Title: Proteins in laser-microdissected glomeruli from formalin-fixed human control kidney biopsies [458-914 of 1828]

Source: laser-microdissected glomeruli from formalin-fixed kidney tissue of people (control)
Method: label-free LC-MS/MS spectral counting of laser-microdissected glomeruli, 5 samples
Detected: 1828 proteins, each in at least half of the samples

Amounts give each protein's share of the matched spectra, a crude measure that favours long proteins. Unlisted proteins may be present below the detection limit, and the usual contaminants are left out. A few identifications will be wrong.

Peptidyl-prolyl cis-trans isomerase B (PPIB) [530 ppm]
Clathrin coat assembly protein AP180 (SNAP91/PICALM) [530 ppm]
Protein disulfide-isomerase A4 (PDIA4) [530 ppm]
Multimerin-2 (MMRN2) [530 ppm]
Actin-related protein 2/3 complex subunit 1A (ARPC1A) [530 ppm]
Alpha-adducin (ADD1/ADD2) [530 ppm]
Transthyretin (TTR) [520 ppm]
Small ribosomal subunit protein uS5 (RPS2) [520 ppm]
Ceruloplasmin (CP) [520 ppm]
Large ribosomal subunit protein uL3 (RPL3/RPL3L) [520 ppm]
Large ribosomal subunit protein uL30 (RPL7) [520 ppm]
Thioredoxin reductase 1, cytoplasmic (TXNRD1) [520 ppm]
Filamin-binding LIM protein 1 (FBLIM1) [520 ppm]
Ubiquitin-conjugating enzyme E2 N (UBE2N/UBE2NL) [510 ppm]
Protein-L-isoaspartate(D-aspartate) O-methyltransferase (PCMT1) [510 ppm]
Immunoglobulin kappa constant (IGKC) [510 ppm]
Coatomer subunit alpha (COPA) [510 ppm]
14-3-3 protein theta (YWHAQ) [510 ppm]
Small ribosomal subunit protein eS12 (RPS12) [510 ppm]
Dynamin-1-like protein (DNM1L) [510 ppm]
Synaptopodin-2 (SYNPO2) [510 ppm]
Rho GDP-dissociation inhibitor 2 (ARHGDIB) [500 ppm]
Lamina-associated polypeptide 2, isoform alpha (TMPO) [500 ppm]
Cytochrome b-c1 complex subunit 2, mitochondrial (UQCRC2) [500 ppm]
Protein phosphatase 1 regulatory subunit 12A (PPP1R12A) [500 ppm]
Ras-related protein Rab-14 (RAB14) [500 ppm]
Inositol-3-phosphate synthase 1 (ISYNA1) [500 ppm]
Secretory phospholipase A2 receptor (PLA2R1) [500 ppm]
Non-selective voltage-gated ion channel VDAC1 (VDAC1) [500 ppm]
Large ribosomal subunit protein eL8 (RPL7A) [500 ppm]
Small ribosomal subunit protein eS1 (RPS3A) [490 ppm]
Far upstream element-binding protein 2 (KHSRP) [490 ppm]
Platelet-derived growth factor receptor beta (PDGFRB) [490 ppm]
F-actin-capping protein subunit alpha-1 (CAPZA1) [490 ppm]
Ras-related protein Rab-5C (RAB5C) [490 ppm]
1,4-alpha-glucan-branching enzyme (GBE1) [490 ppm]
Ankycorbin (RAI14) [490 ppm]
Actin nucleation-promoting factor WASL (WASL) [490 ppm]
AP-2 complex subunit alpha-2 (AP2A2) [490 ppm]
Methyl-CpG-binding protein 2 (MECP2) [490 ppm]
Acetyl-CoA acetyltransferase, mitochondrial (ACAT1) [490 ppm]
Nuclear mitotic apparatus protein 1 (NUMA1) [490 ppm]
Lactoylglutathione lyase (GLO1) [490 ppm]
Prostaglandin reductase 1 (PTGR1) [490 ppm]
Aspartyl aminopeptidase (DNPEP) [490 ppm]
Aspartate aminotransferase, mitochondrial (GOT2) [490 ppm]
Small ribosomal subunit protein eS8 (RPS8) [490 ppm]
Actin-related protein 2/3 complex subunit 3 (ARPC3) [480 ppm]
Calpastatin (CAST) [480 ppm]
UV excision repair protein RAD23 homolog B (RAD23B) [480 ppm]
Coagulation factor IX (F9) [480 ppm]
Zinc-alpha-2-glycoprotein (AZGP1) [480 ppm]
Carboxymethylenebutenolidase homolog (CMBL) [480 ppm]
Actin-related protein 2/3 complex subunit 4 (ARPC4) [480 ppm]
Thioredoxin (TXN) [480 ppm]
Ferritin heavy chain (FTH1) [480 ppm]
ATP synthase peripheral stalk subunit OSCP, mitochondrial (ATP5PO) [480 ppm]
Delta(3,5)-Delta(2,4)-dienoyl-CoA isomerase, mitochondrial (ECH1) [470 ppm]
Actin-related protein 2/3 complex subunit 1B (ARPC1B) [470 ppm]
C-1-tetrahydrofolate synthase, cytoplasmic (MTHFD1) [470 ppm]
Lupus La protein (SSB) [470 ppm]
Echinoderm microtubule-associated protein-like 1 (EML1) [470 ppm]
Immunoglobulin heavy constant gamma 2 (IGHG2) [470 ppm]
AP-2 complex subunit mu (AP2M1) [470 ppm]
Tubulin beta-6 chain (TUBB6) [460 ppm]
Guanine nucleotide-binding protein G(I)/G(S)/G(T) subunit beta-2 (GNB2/LZTS2) [460 ppm]
Tumor protein D54 (TPD52L2) [460 ppm]
Adenosylhomocysteinase (AHCY) [460 ppm]
Leukotriene A-4 hydrolase (LTA4H) [460 ppm]
Neurofascin (NFASC) [460 ppm]
Epoxide hydrolase 1 (EPHX1) [460 ppm]
Interleukin enhancer-binding factor 2 (ILF2) [460 ppm]
EH domain-containing protein 1 (EHD1) [460 ppm]
Large ribosomal subunit protein P2 (RPLP2) [460 ppm]
Band 4.1-like protein 5 (EPB41L5) [450 ppm]
Gephyrin (GPHN) [450 ppm]
Plasminogen (PLG/PLGLB1/PLGLA) [450 ppm]
Glucosidase 2 subunit beta (PRKCSH) [450 ppm]
ADP-ribosylation factor 6 (ARF6) [440 ppm]
Heterogeneous nuclear ribonucleoprotein A0 (HNRNPA0) [440 ppm]
Small ribosomal subunit protein uS4 (RPS9) [440 ppm]
Small ribosomal subunit protein eS7 (RPS7) [440 ppm]
Tumor protein D52 (TPD52) [440 ppm]
Proteasome subunit beta type-1 (PSMB1) [440 ppm]
Heterogeneous nuclear ribonucleoprotein D0 (HNRNPD) [440 ppm]
LEM domain-containing protein 2 (LEMD2) [440 ppm]
Elongation factor 1-delta (EEF1D) [440 ppm]
Ubiquitin carboxyl-terminal hydrolase 5 (USP5) [440 ppm]
Sorbin and SH3 domain-containing protein 2 (SORBS2) [430 ppm]
NADH-ubiquinone oxidoreductase 75 kDa subunit, mitochondrial (NDUFS1) [430 ppm]
Pigment epithelium-derived factor (SERPINF1) [430 ppm]
Keratin, type I cytoskeletal 18 (KRT18) [430 ppm]
3-ketoacyl-CoA thiolase, mitochondrial (ACAA2) [430 ppm]
Solute carrier organic anion transporter family member 2A1 (SLCO2A1) [430 ppm]
Tropomyosin alpha-3 chain (TPM3) [430 ppm]
Lambda-crystallin homolog (CRYL1) [430 ppm, found in 4 of 5]
Copine-3 (CPNE3/CPNE6/CPNE4/…) [420 ppm]
Hydroxyacyl-coenzyme A dehydrogenase, mitochondrial (HADH) [420 ppm]
Alpha-centractin (ACTR1A) [420 ppm]
Superoxide dismutase [Cu-Zn] (SOD1) [420 ppm]
Cystatin-B (CSTB) [420 ppm]
Adenosine 5'-monophosphoramidase HINT1 (HINT1) [420 ppm]
Guanine nucleotide-binding protein subunit alpha-14 (GNA14/GNA11) [420 ppm]
Heterogeneous nuclear ribonucleoprotein U-like protein 2 (HNRNPUL2) [420 ppm]
Coactosin-like protein (COTL1) [420 ppm]
ATP synthase peripheral stalk subunit d, mitochondrial (ATP5PD) [410 ppm]
Protein transport protein Sec31A (SEC31A) [410 ppm]
Cytosolic 10-formyltetrahydrofolate dehydrogenase (ALDH1L1/ALDH1L2) [410 ppm, found in 4 of 5]
Protein Niban 2 (NIBAN2) [410 ppm]
Ester hydrolase C11orf54 (C11orf54) [410 ppm]
KN motif and ankyrin repeat domain-containing protein 3 (KANK3) [410 ppm]
Protein S100-A11 (S100A11) [410 ppm]
Large ribosomal subunit protein eL15 (RPL15) [410 ppm]
Flotillin-1 (FLOT1) [410 ppm]
Catenin beta-1 (CTNNB1) [410 ppm]
EF-hand domain-containing protein D1 (EFHD1) [410 ppm]
Guanine nucleotide-binding protein G(olf) subunit alpha (GNAL/GNAS) [410 ppm]
Nucleobindin-1 (NUCB1) [410 ppm]
Eukaryotic translation initiation factor 4H (EIF4H) [410 ppm]
Hsc70-interacting protein (ST13/ST13P4/ST13P5) [410 ppm]
Large ribosomal subunit protein uL1 (RPL10A) [400 ppm]
Small ribosomal subunit protein eS19 (RPS19) [400 ppm]
GTP:AMP phosphotransferase AK3, mitochondrial (AK3) [400 ppm]
Large ribosomal subunit protein eL13 (RPL13) [400 ppm]
Flotillin-2 (FLOT2) [400 ppm]
HLA class II histocompatibility antigen, DR alpha chain (HLA-DRA/HLA-DQA2) [400 ppm]
Vinexin (SORBS3) [400 ppm]
Cytochrome b5 (CYB5A) [400 ppm]
Serine/arginine-rich splicing factor 1 (SRSF1) [400 ppm]
Cysteine and glycine-rich protein 2 (CSRP2) [400 ppm]
Ras-related C3 botulinum toxin substrate 3 (RAC3/RAC1) [400 ppm]
Glutathione S-transferase Mu 1 (GSTM1/GSTM4) [390 ppm]
Myosin regulatory light polypeptide 9 (MYL9) [390 ppm]
Fumarate hydratase, mitochondrial (FH) [390 ppm]
Large ribosomal subunit protein uL11 (RPL12) [390 ppm]
Large ribosomal subunit protein uL2 (RPL8) [390 ppm]
Histone H2A type 2-C (H2AC20/H2AC18) [390 ppm]
Tropomyosin alpha-1 chain (TPM1) [390 ppm]
Superoxide dismutase [Mn], mitochondrial (SOD2) [380 ppm]
Unconventional myosin-VI (MYO6) [380 ppm]
Thyroid receptor-interacting protein 6 (TRIP6) [380 ppm]
Clathrin light chain B (CLTB) [380 ppm]
Fibroblast growth factor 1 (FGF1) [380 ppm]
Four and a half LIM domains protein 3 (FHL3) [380 ppm]
Alpha-soluble NSF attachment protein (NAPA/NAPB) [380 ppm]
Dihydrolipoyllysine-residue acetyltransferase component of pyruvate dehydrogenase complex, mitochondrial (DLAT) [380 ppm]
14-3-3 protein eta (YWHAH) [380 ppm]
Barrier-to-autointegration factor (BANF1) [370 ppm]
Proteasome subunit alpha type-7 (PSMA7/PSMA8) [370 ppm]
Peroxiredoxin-5, mitochondrial (PRDX5) [370 ppm]
Poly(rC)-binding protein 2 (PCBP2) [370 ppm]
Dolichyl-diphosphooligosaccharide--protein glycosyltransferase 48 kDa subunit (DDOST) [370 ppm]
Copine-1 (CPNE1) [370 ppm]
Glutathione synthetase (GSS) [370 ppm]
Histone H3-7 (H3-7) [370 ppm]
Beta-2-glycoprotein 1 (APOH) [370 ppm]
Lysozyme C (LYZ) [370 ppm]
Complement C5 (C5) [370 ppm]
Vigilin (HDLBP) [370 ppm]
SERPINE1 mRNA-binding protein 1 (SERBP1) [370 ppm]
26S proteasome regulatory subunit 6B (PSMC4) [370 ppm]
Endoplasmic reticulum resident protein 44 (ERP44) [360 ppm]
14 kDa phosphohistidine phosphatase (PHPT1) [360 ppm]
Small ribosomal subunit protein uS17 (RPS11) [360 ppm]
Beta-2-syntrophin (SNTB2) [360 ppm]
Proteasome subunit beta type-2 (PSMB2) [360 ppm]
Glutathione reductase, mitochondrial (GSR) [360 ppm]
Probable ATP-dependent RNA helicase DDX5 (DDX5) [350 ppm]
cAMP-dependent protein kinase type II-alpha regulatory subunit (PRKAR2A) [350 ppm]
Proteasome subunit alpha type-5 (PSMA5) [350 ppm]
Dihydropteridine reductase (QDPR) [350 ppm]
Bifunctional glutamate/proline--tRNA ligase (EPRS1) [350 ppm]
Large ribosomal subunit protein uL6 (RPL9) [350 ppm]
Lysosome-associated membrane glycoprotein 1 (LAMP1) [350 ppm]
Mitogen-activated protein kinase 3 (MAPK3/MAPK4/MAPK6) [350 ppm]
Putative cytochrome b-c1 complex subunit Rieske-like protein 1 (UQCRFS1P1/UQCRFS1) [350 ppm]
Very-long-chain 3-oxoacyl-CoA reductase (HSD17B12) [350 ppm]
Vasodilator-stimulated phosphoprotein (VASP) [350 ppm]
Allograft inflammatory factor 1 (AIF1) [350 ppm]
Thioredoxin-dependent peroxide reductase, mitochondrial (PRDX3) [350 ppm]
Ras-related protein Rab-2A (RAB2A) [350 ppm]
Transcriptional activator protein Pur-alpha (PURA) [350 ppm]
Caveolae-associated protein 1 (CAVIN1) [350 ppm]
Hepatoma-derived growth factor (HDGF) [350 ppm]
Papilin (PAPLN) [350 ppm]
L-xylulose reductase (DCXR) [350 ppm]
Proteasome subunit alpha type-3 (PSMA3) [350 ppm]
Glutathione peroxidase 1 (GPX1) [350 ppm]
Prenylcysteine oxidase 1 (PCYOX1) [350 ppm]
ADP/ATP translocase 3 (SLC25A6) [350 ppm]
Tyrosine-protein kinase receptor TYRO3 (TYRO3) [350 ppm]
Emerin (EMD) [350 ppm]
Protein SETSIP (SETSIP/SET) [350 ppm]
Inhibin beta E chain (INHBE) [350 ppm]
Collagen alpha-1(I) chain (COL1A1) [350 ppm]
Histone H1.10 (H1-10) [350 ppm]
Heterogeneous nuclear ribonucleoprotein H3 (HNRNPH3) [350 ppm]
Far upstream element-binding protein 1 (FUBP1) [350 ppm]
Inorganic pyrophosphatase (PPA1) [350 ppm]
Glutathione S-transferase theta-2 (GSTT2/GSTT2B/GSTT1) [350 ppm]
Ras-related protein Rab-6A (RAB6A/RAB39A/RAB6B) [350 ppm]
Sodium/potassium-transporting ATPase subunit beta-1 (ATP1B1) [350 ppm]
RNA-binding protein Raly (RALY) [350 ppm]
Fumarylacetoacetase (FAH) [340 ppm]
Dihydrolipoyllysine-residue succinyltransferase component of 2-oxoglutarate dehydrogenase complex, mitochondrial (DLST) [340 ppm]
Small ribosomal subunit protein eS6 (RPS6) [340 ppm]
26S proteasome regulatory subunit 6A (PSMC3) [340 ppm]
cAMP-dependent protein kinase type II-beta regulatory subunit (PRKAR2B) [340 ppm]
Clathrin light chain A (CLTA) [340 ppm]
Nicotinate-nucleotide pyrophosphorylase [carboxylating] (QPRT) [340 ppm, found in 4 of 5]
Drebrin (DBN1) [340 ppm]
Epsin-1 (EPN1) [340 ppm]
Enoyl-CoA delta isomerase 1, mitochondrial (ECI1) [330 ppm]
UTP--glucose-1-phosphate uridylyltransferase (UGP2) [330 ppm]
Coatomer subunit beta (COPB1) [330 ppm]
Astrocytic phosphoprotein PEA-15 (PEA15) [330 ppm]
Large ribosomal subunit protein eL18 (RPL18) [330 ppm]
Acyl-coenzyme A synthetase ACSM2B, mitochondrial (ACSM2B) [330 ppm, found in 4 of 5]
Proteasome subunit alpha type-6 (PSMA6) [330 ppm]
Angiotensinogen (AGT) [330 ppm]
Large ribosomal subunit protein uL16 (RPL10/RPL10L) [330 ppm]
Platelet-activating factor acetylhydrolase IB subunit beta (PAFAH1B1) [330 ppm]
DNA repair nuclease/redox regulator APEX1 (APEX1) [330 ppm]
Ras-related protein Rab-21 (RAB21) [330 ppm]
Large ribosomal subunit protein uL18 (RPL5) [330 ppm]
Succinate--CoA ligase [ADP/GDP-forming] subunit alpha, mitochondrial (SUCLG1) [330 ppm]
Protein phosphatase 1F (PPM1F) [330 ppm]
Glutathione S-transferase Mu 3 (GSTM3) [330 ppm]
Glutathione peroxidase 3 (GPX3) [330 ppm]
PALM2-AKAP2 fusion protein (PALM2AKAP2) [330 ppm, found in 4 of 5]
Leucine-rich repeat-containing protein 47 (LRRC47) [330 ppm]
Medium-chain specific acyl-CoA dehydrogenase, mitochondrial (ACADM) [330 ppm]
Putative fatty acid-binding protein 5-like protein 3 (FABP5P3/FABP5) [330 ppm]
Catechol O-methyltransferase (COMT) [330 ppm]
2,4-dienoyl-CoA reductase [(3E)-enoyl-CoA-producing], mitochondrial (DECR1) [330 ppm]
26S proteasome non-ATPase regulatory subunit 1 (PSMD1) [330 ppm]
Isocitrate dehydrogenase [NAD] subunit alpha, mitochondrial (IDH3A) [330 ppm]
Pyruvate dehydrogenase E1 component subunit beta, mitochondrial (PDHB) [330 ppm]
Sorting nexin-1 (SNX1) [330 ppm]
Paxillin (PXN) [330 ppm, found in 4 of 5]
1-phosphatidylinositol 4,5-bisphosphate phosphodiesterase delta-1 (PLCD1/PLCH1) [330 ppm]
Sideroflexin-3 (SFXN3) [330 ppm]
von Willebrand factor (VWF) [320 ppm]
NSFL1 cofactor p47 (NSFL1C) [320 ppm]
NADH-cytochrome b5 reductase 1 (CYB5R1) [320 ppm]
DCC-interacting protein 13-alpha (APPL1) [320 ppm]
Aminopeptidase N (ANPEP) [320 ppm, found in 4 of 5]
Small ribosomal subunit protein eS17 (RPS17) [320 ppm]
Thioredoxin domain-containing protein 5 (TXNDC5) [320 ppm]
Cold-inducible RNA-binding protein (CIRBP) [320 ppm]
Cytoplasmic dynein 1 intermediate chain 2 (DYNC1I2) [320 ppm]
Small ribosomal subunit protein uS8 (RPS15A) [320 ppm]
Ferritin light chain (FTL) [320 ppm]
Large ribosomal subunit protein uL23 (RPL23A) [320 ppm]
Small ribosomal subunit protein uS9 (RPS16) [320 ppm]
Exportin-1 (XPO1) [320 ppm]
Adenine phosphoribosyltransferase (APRT) [320 ppm]
KH domain-containing, RNA-binding, signal transduction-associated protein 1 (KHDRBS1) [310 ppm]
Eukaryotic translation initiation factor 3 subunit A (EIF3A) [310 ppm]
NADH dehydrogenase [ubiquinone] 1 alpha subcomplex subunit 9, mitochondrial (NDUFA9) [310 ppm]
ADP-ribosylation factor-like protein 8A (ARL8A) [310 ppm]
Complement factor B (CFB) [310 ppm]
26S proteasome non-ATPase regulatory subunit 11 (PSMD11) [310 ppm]
Aflatoxin B1 aldehyde reductase member 2 (AKR7A2) [310 ppm]
Glutathione S-transferase omega-1 (GSTO1) [310 ppm]
Alpha-1-antichymotrypsin (SERPINA3) [310 ppm]
RNA-binding protein FUS (FUS) [310 ppm]
Nucleosome assembly protein 1-like 4 (NAP1L4) [310 ppm]
Serine--tRNA ligase, cytoplasmic (SARS1) [310 ppm]
Serine hydroxymethyltransferase, cytosolic (SHMT1) [310 ppm]
Abl interactor 1 (ABI1/ABI2) [310 ppm]
Dolichyl-diphosphooligosaccharide--protein glycosyltransferase subunit 2 (RPN2) [310 ppm]
ATP synthase F(1) complex subunit gamma, mitochondrial (ATP5F1C) [310 ppm]
Ubiquitin-conjugating enzyme E2 L5 (UBE2L5/UBE2L3) [310 ppm]
Purine nucleoside phosphorylase (PNP) [300 ppm]
Lysosome membrane protein 2 (SCARB2) [300 ppm]
26S proteasome regulatory subunit 4 (PSMC1) [300 ppm]
Serine/arginine-rich splicing factor 7 (SRSF7) [300 ppm]
Adenylate kinase isoenzyme 1 (AK1/AK5) [300 ppm]
Protein S100-A8 (S100A8) [300 ppm]
Valine--tRNA ligase (VARS1) [300 ppm]
Omega-amidase NIT2 (NIT2) [300 ppm]
Proteasome activator complex subunit 2 (PSME2) [300 ppm]
ATP-dependent 6-phosphofructokinase, muscle type (PFKM) [300 ppm]
Thrombospondin type-1 domain-containing protein 7A (THSD7A) [300 ppm, found in 4 of 5]
Osteoclast-stimulating factor 1 (OSTF1) [300 ppm]
Nesprin-1 (SYNE1) [300 ppm]
LIM and senescent cell antigen-like-containing domain protein 1 (LIMS1) [300 ppm]
Apolipoprotein B-100 (APOB) [300 ppm]
26S proteasome regulatory subunit 10B (PSMC6) [300 ppm]
SUN domain-containing protein 1 (SUN1) [290 ppm]
Small ribosomal subunit protein uS13 (RPS18) [290 ppm]
Ras-interacting protein 1 (RASIP1) [290 ppm]
AP-1 complex subunit gamma-1 (AP1G1) [290 ppm]
Cadherin-13 (CDH13) [290 ppm]
Large ribosomal subunit protein eL14 (RPL14) [290 ppm]
Apoptosis-inducing factor 1, mitochondrial (AIFM1) [290 ppm]
Lysine--tRNA ligase (KARS1) [290 ppm]
CD59 glycoprotein (CD59) [290 ppm]
Mitochondrial 2-oxoglutarate/malate carrier protein (SLC25A11) [290 ppm]
Eukaryotic translation initiation factor 3 subunit C-like protein (EIF3CL/EIF3C) [290 ppm]
Electron transfer flavoprotein subunit beta (ETFB) [290 ppm]
Tubulin-specific chaperone A (TBCA) [290 ppm]
Dehydrogenase/reductase SDR family member 6 (BDH2) [280 ppm]
Caveolae-associated protein 2 (CAVIN2) [280 ppm]
NAD(P) transhydrogenase, mitochondrial (NNT) [280 ppm]
Myelin P2 protein (PMP2/FABP4) [280 ppm]
Alpha-2-HS-glycoprotein (AHSG) [280 ppm]
Periostin (POSTN) [280 ppm, found in 4 of 5]
Vesicle-associated membrane protein 1 (VAMP1/VAMP3) [280 ppm]
UDP-glucose:glycoprotein glucosyltransferase 1 (UGGT1) [280 ppm]
Proliferation-associated protein 2G4 (PA2G4) [280 ppm]
Signal transducer and activator of transcription 3 (STAT3) [280 ppm]
Lamin-B1 (LMNB1) [280 ppm]
RuvB-like 1 (RUVBL1) [280 ppm]
Endoglin (ENG) [280 ppm]
RNA-binding protein 3 (RBM3) [280 ppm]
Protein lin-7 homolog B (LIN7B/LIN7C) [280 ppm]
Perilipin-3 (PLIN3) [280 ppm]
Protein S100-A10 (S100A10) [280 ppm]
Cytochrome c oxidase subunit 4 isoform 1, mitochondrial (COX4I1) [280 ppm]
Protein transport protein Sec23A (SEC23A) [280 ppm]
Putative uncharacterized protein ANP32CP (ANP32CP/ANP32D/ANP32A) [280 ppm]
Translationally-controlled tumor protein (TPT1/TPT1P8) [280 ppm]
Calponin-2 (CNN2) [280 ppm]
Heme-binding protein 1 (HEBP1) [280 ppm]
Aquaporin-1 (AQP1) [280 ppm]
Vesicle-trafficking protein SEC22b (SEC22B) [280 ppm]
Inter-alpha-trypsin inhibitor heavy chain H1 (ITIH1) [280 ppm]
Small ribosomal subunit protein uS15 (RPS13) [280 ppm]
Sorting nexin-3 (SNX3) [280 ppm]
Allograft inflammatory factor 1-like (AIF1L) [280 ppm]
Protein CutA (CUTA) [280 ppm]
Protein phosphatase 1 regulatory subunit 7 (PPP1R7) [280 ppm]
Nicotinate phosphoribosyltransferase (NAPRT) [280 ppm]
Collagen alpha-2(I) chain (COL1A2) [280 ppm]
Glyoxalase domain-containing protein 4 (GLOD4) [280 ppm]
Phosphoserine aminotransferase (PSAT1) [280 ppm, found in 4 of 5]
Syntaxin-7 (STX7) [280 ppm]
TAR DNA-binding protein 43 (TARDBP) [280 ppm]
Receptor expression-enhancing protein 5 (REEP5) [270 ppm]
Kinesin light chain 1 (KLC1/KLC2/KLC4) [270 ppm]
Sorcin (SRI) [270 ppm]
Proteasome subunit beta type-3 (PSMB3) [270 ppm]
Beta-2-microglobulin (B2M) [270 ppm]
Histone H2A type 2-B (H2AC21) [270 ppm]
Membrane-associated progesterone receptor component 1 (PGRMC1) [270 ppm]
Tubulin alpha-3C chain (TUBA3C/TUBA3D/TUBA3E/…) [270 ppm]
PRKC apoptosis WT1 regulator protein (PAWR) [270 ppm]
Succinate--CoA ligase [ADP-forming] subunit beta, mitochondrial (SUCLA2) [270 ppm]
Pyruvate dehydrogenase E1 component subunit alpha, somatic form, mitochondrial (PDHA1/PDHA2) [270 ppm]
Golgi integral membrane protein 4 (GOLIM4) [260 ppm]
Delta-aminolevulinic acid dehydratase (ALAD) [260 ppm]
Integrin beta-3 (ITGB3) [260 ppm]
Large ribosomal subunit protein eL20 (RPL18A) [260 ppm]
Alpha-1-acid glycoprotein 1 (ORM1) [260 ppm]
26S proteasome non-ATPase regulatory subunit 6 (PSMD6) [260 ppm]
Aldo-keto reductase family 1 member C4 (AKR1C4/AKR1C3) [260 ppm]
Somatomedin-B and thrombospondin type-1 domain-containing protein (SBSPON) [260 ppm]
Large ribosomal subunit protein uL24 (RPL26) [260 ppm]
Heat shock-related 70 kDa protein 2 (HSPA2) [260 ppm]
Protein LYRIC (MTDH) [260 ppm]
Early endosome antigen 1 (EEA1) [260 ppm]
Hsp90 co-chaperone Cdc37 (CDC37) [260 ppm]
Galactokinase (GALK1) [260 ppm]
Apolipoprotein A-II (APOA2) [260 ppm]
Beta-arrestin-2 (ARRB2/ARRB1) [260 ppm]
Biliverdin reductase A (BLVRA) [260 ppm]
Small nuclear ribonucleoprotein Sm D2 (SNRPD2) [260 ppm]
SUMO-activating enzyme subunit 2 (UBA2) [260 ppm]
Extended synaptotagmin-2 (ESYT2) [260 ppm]
Ubiquitin carboxyl-terminal hydrolase isozyme L1 (UCHL1) [260 ppm, found in 4 of 5]
AP-3 complex subunit delta-1 (AP3D1) [260 ppm]
Myosin-14 (MYH14) [260 ppm]
Adapter SH3BGRL (SH3BGRL) [260 ppm]
Asparagine--tRNA ligase, cytoplasmic (NARS1) [260 ppm]
Adapter molecule crk (CRK) [260 ppm]
Protein MAL2 (MAL2) [260 ppm]
ADP-ribosylation factor 4 (ARF4) [260 ppm]
Plasma membrane calcium-transporting ATPase 4 (ATP2B4) [250 ppm]
Obg-like ATPase 1 (OLA1) [250 ppm]
SUMO-activating enzyme subunit 1 (SAE1) [250 ppm]
Acylamino-acid-releasing enzyme (APEH) [250 ppm]
Alpha-synuclein (SNCA/SNCB) [250 ppm]
Endophilin-B1 (SH3GLB1) [250 ppm]
GTPase IMAP family member 4 (GIMAP4) [250 ppm]
Macrophage migration inhibitory factor (MIF) [250 ppm]
Coatomer subunit beta' (COPB2) [250 ppm]
Heterogeneous nuclear ribonucleoprotein F (HNRNPF) [250 ppm]
Nicotinamide phosphoribosyltransferase (NAMPT) [250 ppm, found in 4 of 5]
Aldo-keto reductase family 1 member B15 (AKR1B15/AKR1B1) [250 ppm]
Cytochrome c oxidase subunit 2 (MT-CO2) [250 ppm]
Ras-related protein Rab-10 (RAB10) [240 ppm]
Adenylate kinase 2, mitochondrial (AK2) [240 ppm]
Cytochrome c oxidase subunit 5A, mitochondrial (COX5A) [240 ppm]
3-hydroxyisobutyryl-CoA hydrolase, mitochondrial (HIBCH) [240 ppm]
Periaxin (PRX) [240 ppm]
Histone H2A.Z (H2AZ1/H2AZ2) [240 ppm]
Protein S100-A4 (S100A4) [240 ppm]
Putative Ras-related protein Rab-1C (RAB1C/RAB1B) [240 ppm]
Sulfotransferase 1A3 (SULT1A3/SULT1A4/SULT1A1/…) [240 ppm]
PRA1 family protein 3 (ARL6IP5) [240 ppm]
Sorbitol dehydrogenase (SORD) [240 ppm, found in 4 of 5]
Heterogeneous nuclear ribonucleoprotein H2 (HNRNPH2) [240 ppm]
Histone H2B type 1-J (H2BC11/H2BC17/H2BC3/…) [240 ppm]
ADP-ribosyl cyclase/cyclic ADP-ribose hydrolase 2 (BST1) [240 ppm]
Glycerol-3-phosphate dehydrogenase 1-like protein (GPD1L) [240 ppm]
Septin-8 (SEPTIN8) [240 ppm]
Cytochrome c (CYCS) [240 ppm]
SLIT-ROBO Rho GTPase-activating protein 2 (SRGAP2/SRGAP2C/SRGAP2B) [240 ppm]
Aminopeptidase B (RNPEP) [240 ppm]
Ubiquitin-like protein NEDD8 (NEDD8) [240 ppm]
Microtubule-associated protein 1S (MAP1S) [240 ppm]
RNA-binding protein RO60 (RO60) [240 ppm]
26S proteasome regulatory subunit 7 (PSMC2) [240 ppm]
Liprin-alpha-4 (PPFIA4/TRIOBP) [240 ppm]
Peptidyl-prolyl cis-trans isomerase FKBP1A (FKBP1A/FKBP1C) [240 ppm]
Immunoglobulin J chain (JCHAIN) [240 ppm]
Large ribosomal subunit protein eL22 (RPL22) [240 ppm]
Growth arrest-specific protein 2 (GAS2) [240 ppm]
Large ribosomal subunit protein uL13 (RPL13A/RPL13AP3) [230 ppm]
LIM domain and actin-binding protein 1 (LIMA1) [230 ppm]
ATPase GET3 (GET3) [230 ppm]
Protein S100-A13 (S100A13) [230 ppm]
Ubiquitin thioesterase OTUB1 (OTUB1) [230 ppm]
V-type proton ATPase subunit E 1 (ATP6V1E1/ATP6V1E2) [230 ppm]
Retinol-binding protein 4 (RBP4) [230 ppm]
Small ribosomal subunit protein uS10 (RPS20) [230 ppm]
Large ribosomal subunit protein eL27 (RPL27) [230 ppm]
RNA transcription, translation and transport factor protein (RTRAF) [230 ppm]
Large ribosomal subunit protein eL24 (RPL24) [230 ppm]
Hypoxanthine-guanine phosphoribosyltransferase (HPRT1/PRTFDC1) [230 ppm]
Eukaryotic initiation factor 4A-I (EIF4A1) [230 ppm]
Amine oxidase [flavin-containing] B (MAOB) [230 ppm]
2-iminobutanoate/2-iminopropanoate deaminase (RIDA) [230 ppm]
Carnitine O-palmitoyltransferase 1, liver isoform (CPT1A) [230 ppm]
ATP-dependent RNA helicase DHX15 (DHX15) [230 ppm]
Plasma protease C1 inhibitor (SERPING1) [230 ppm]
Deoxynucleoside triphosphate triphosphohydrolase SAMHD1 (SAMHD1) [230 ppm]
Protein eva-1 homolog B (EVA1B) [230 ppm]
NADH dehydrogenase [ubiquinone] flavoprotein 1, mitochondrial (NDUFV1) [230 ppm]
Pyridoxine-5'-phosphate oxidase (PNPO) [230 ppm, found in 4 of 5]
AP-3 complex subunit beta-1 (AP3B1/AP3B2) [230 ppm]
Spectrin beta chain, erythrocytic (SPTB) [230 ppm]
3-mercaptopyruvate sulfurtransferase (MPST) [230 ppm]
Serine/threonine-protein phosphatase 2A catalytic subunit beta isoform (PPP2CB/PPP2CA) [220 ppm]
Phospholipid phosphatase 3 (PLPP3) [220 ppm]
SAP domain-containing ribonucleoprotein (SARNP) [220 ppm]
ATP-citrate synthase (ACLY) [220 ppm]
Inter-alpha-trypsin inhibitor heavy chain H4 (ITIH4) [220 ppm]
Calcium-regulated heat-stable protein 1 (CARHSP1) [220 ppm]
ADP/ATP translocase 2 (SLC25A5/SLC25A31) [220 ppm]
Calumenin (CALU) [220 ppm]
ATP synthase F(0) complex subunit f, mitochondrial (ATP5MF) [220 ppm]
Proteasome subunit beta type-4 (PSMB4) [220 ppm]
Solute carrier family 25 member 3 (SLC25A3) [220 ppm]
Serine/threonine-protein phosphatase 2A activator (PTPA) [220 ppm]